Bordetella pertussis site-specific DNA-methyltransferase (adenine-specific) (BP3116) [Q7VUH9]

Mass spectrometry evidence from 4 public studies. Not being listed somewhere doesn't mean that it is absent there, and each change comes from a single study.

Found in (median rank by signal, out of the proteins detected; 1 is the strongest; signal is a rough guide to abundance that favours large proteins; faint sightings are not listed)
* cultured cells: rank 810 of 1500 (3 studies, 690 to 1100)

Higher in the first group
* Bordetella pertussis Tohama I cultured in Steiner-Scholte medium; hfq deletion vs wild type, both in iron-replete medium: 2.5-fold (n=4)
* Bordetella pertussis Tohama I cultured in Steiner-Scholte medium; hfq deletion vs wild type, both in iron-depleted medium: 3.1-fold (n=4)

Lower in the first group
* Bordetella pertussis Tohama I cultured in Steiner-Scholte medium; iron-depleted vs iron-replete medium, wild type: 2.2-fold (n=4)
* Bordetella pertussis Tohama I cultured in Steiner-Scholte medium; iron-depleted vs iron-replete medium, hfq mutant: 1.7-fold (n=4)
* Bordetella pertussis Tohama I bacterial cells grown in Stainer-Scholte medium; JN1 rplN 5'-UTR mutant vs wild type: 2.1-fold (n=3)